Pls3, Plastin-3 in Rattus norvegicus

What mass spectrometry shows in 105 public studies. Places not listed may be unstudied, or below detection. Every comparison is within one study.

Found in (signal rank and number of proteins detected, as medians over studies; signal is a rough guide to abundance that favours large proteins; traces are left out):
NR8383 cells  #58 of 3700 (2 studies, 33 to 84)
astrocytes  #68 of 2200 (2 studies, 30 to 110)
cardiac fibroblasts  #80 of 2800 (1 study)
bone marrow mesenchymal stromal cells  #140 of 7300 (1 study)
NR8383 macrophages  #86 of 1300 (1 study)
trigeminal ganglion  #160 of 4800 (1 study)
cardiomyocyte-neuron co-culture  #170 of 2500 (1 study)
glomerulus  #320 of 6200 (1 study)
INS-1E cells  #330 of 6300 (2 studies, 170 to 490)
lung  #300 of 5100 (3 studies, 140 to 300)
ovary  #210 of 2400 (1 study)
cochlea  #200 of 2000 (1 study)
neurointermediate lobe of pituitary  #470 of 7400 (2 studies, 440 to 500)
cerebellar white matter  #440 of 4900 (1 study)
cardiomyocytes  #390 of 3500 (4 studies, 300 to 740)
liver  #400 of 3300 (13 studies, middle half 360 to 690)
heart primordium  #590 of 7200 (1 study)
lateral septum  #450 of 3800 (1 study)
INS-1 832/13 cells  #420 of 3200 (1 study)
skin  #210 of 780 (1 study)
frontal cortex  #600 of 5800 (2 studies, 300 to 890)
kidney tubules  #660 of 5900 (1 study)
spinal cord  #690 of 5500 (4 studies, 450 to 800)
bronchoalveolar lavage fluid  #200 of 470 (1 study)
saliva  #200 of 360 (1 study)
atrial cardiomyocytes  #700 of 4400 (1 study)
prostate  #760 of 3900 (1 study)
spleen  #630 of 2600 (1 study)
C6 cells  #400 of 1100 (2 studies, 310 to 500)
medial amygdala  #840 of 4500 (1 study)
INS-1 cells  #900 of 5000 (1 study)
kidney  #840 of 4000 (6 studies, 440 to 1300)
heart ventricle  #620 of 2100 (1 study)
primary hepatocytes  #630 of 2200 (1 study)
cerebellum molecular layer  #1000 of 5100 (1 study)
cultured neuronal cells  #1100 of 6300 (1 study)
periodontal ligament  #360 of 600 (1 study)
cerebrospinal fluid  #460 of 990 (1 study)
R28 cells  #960 of 4200 (1 study)
Sertoli cells  #990 of 4400 (1 study)
hippocampus  #980 of 4200 (10 studies, middle half 870 to 1100)
oligodendrocyte precursor cells  #890 of 3400 (1 study)
neocortex  #920 of 3300 (1 study)
right atrium  #1200 of 5700 (1 study)
right ventricle  #910 of 3200 (2 studies, 520 to 1300)
left atrium  #1300 of 5600 (1 study)
left ventricle  #1300 of 5400 (1 study)
heart left ventricle  #1000 of 3300 (4 studies, 960 to 1700)
heart  #1200 of 4200 (9 studies, middle half 800 to 1300)
spinal dorsal horn  #760 of 1700 (1 study)
RCS cells  #1100 of 3400 (1 study)
muscle  #780 of 1400 (1 study)
PC12 cells  #1300 of 3600 (3 studies, 570 to 1300)
brain  #1200 of 2800 (7 studies, 670 to 1400)
cerebral cortex  #1500 of 3900 (1 study)
visual cortex  #1000 of 1900 (1 study)
medial prefrontal cortex  #1600 of 4500 (1 study)
primitive heart tube  #2300 of 7100 (1 study)
skeletal muscle  #1400 of 2600 (2 studies, 1100 to 1700)
nucleus accumbens  #2100 of 5900 (2 studies, 1400 to 2900)
submandibular gland  #2000 of 4700 (1 study)
urine  #1300 of 1900 (1 study)
testis  #1600 of 2900 (2 studies)
cortical neurons  #2800 of 4700 (1 study)
spermatids  #2700 of 4200 (1 study)

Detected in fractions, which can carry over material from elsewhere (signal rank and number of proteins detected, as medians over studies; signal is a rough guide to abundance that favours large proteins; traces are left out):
INS-1E cells, cytoplasm  #240 of 6800 (1 study)
neonatal ventricular myocytes, culture medium  #110 of 620 (1 study)
NR8383 cells, culture medium  #100 of 450 (1 study)
frontal cortex, synaptosomes  #420 of 6700 (1 study)
C6 cells, culture medium  #130 of 630 (1 study)
L6 myoblasts, membranes  #500 of 6200 (1 study)
INS-1E cells, nucleus  #740 of 9300 (1 study)
juxtamedullary renal cortex, depleted of abundant proteins  #330 of 1500 (1 study)
prefrontal cortex, cytosol  #310 of 1200 (2 studies)
outer renal cortex, depleted of abundant proteins  #350 of 1500 (1 study)
cultured neuronal cells, culture medium  #550 of 2900 (1 study)
right ventricle, mitochondria  #540 of 2500 (1 study)
hippocampus, synaptoneurosomes  #800 of 3800 (1 study)
liver, microsomes  #1500 of 5400 (1 study)

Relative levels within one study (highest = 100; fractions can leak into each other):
lung 100, liver 62, kidney 31, brain 19, down to testis 4
lung 100, kidney 35, skeletal muscle 11, testis 3
fractions of INS-1E cells: cytoplasm 100, whole 37, nucleus 36, membranes 3

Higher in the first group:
myocardial infarction vs sham operation, 15 days after operation, in heart tissue of rats: quantified only in MI day 15 (n=3)
15 days vs day of myocardial infarction, untreated, in heart tissue of rats: quantified only in MI day 15 (n=3)
Tbx18 transduction vs GFP transduction, in neonatal rat ventricular myocytes in culture: 2.5× (n=5)

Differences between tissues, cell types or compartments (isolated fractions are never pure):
C6 glioma cells vs astrocytes, in Rattus norvegicus: 27× lower (n=11)
cardiac fibroblasts vs cardiomyocytes, in Rattus norvegicus: 3.2× higher (n=3)
cytoplasm vs total lysate, in Rattus norvegicus INS-1E cells: 2.1× higher (n=3)
membrane fraction vs total lysate, in Rattus norvegicus INS-1E cells: 14× lower (n=3)
kidney vs lung, in Rattus norvegicus: 2.9× lower (n=8, technical repeats)
kidney vs liver, in Rattus norvegicus: 1.6× lower (n=3)
tubules vs glomeruli, after ex vivo perifusion, in Rattus norvegicus: 2.1× lower (n=3)
liver vs brain, in Rattus norvegicus: 3.1× higher (n=8, technical repeats)
lung vs kidney, in Rattus norvegicus: 2.7× higher (n=4)
skeletal muscle vs liver, both fresh frozen, in Rattus norvegicus: 1.6× lower (n=4)
skeletal muscle vs heart, in Rattus norvegicus: 2.1× lower (n=8, technical repeats)
leg muscle vs kidney, in Rattus norvegicus: 2.8× lower (n=4)
testis vs liver, both fresh frozen, in Rattus norvegicus: 4.7× lower (n=4)
testis vs kidney, in Rattus norvegicus: 9.7× lower (n=4)